XP_003123039.1 – ATP synthase subunit delta, mitochondrial, Sus scrofa

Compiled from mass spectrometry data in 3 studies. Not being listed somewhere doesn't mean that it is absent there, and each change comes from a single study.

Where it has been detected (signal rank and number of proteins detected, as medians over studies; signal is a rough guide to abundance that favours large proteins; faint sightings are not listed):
* heart: no. 110 of 1300 (2 studies, 86 to 140)
* skeletal muscle (thigh): no. 160 of 1700 (1 study)
* skeletal muscle (upper arm): no. 160 of 1600 (1 study)
* skeletal muscle: no. 250 of 1800 (2 studies, 190 to 310)
* muscle satellite cells: no. 330 of 2700 (1 study)
* triceps brachii muscle: no. 260 of 950 (1 study)
* biceps femoris muscle: no. 260 of 910 (1 study)

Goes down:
* DMD exon 52 deletion vs wild type, younger than 1 week [skeletal muscle of domestic pigs]: 2.4-fold (n=4)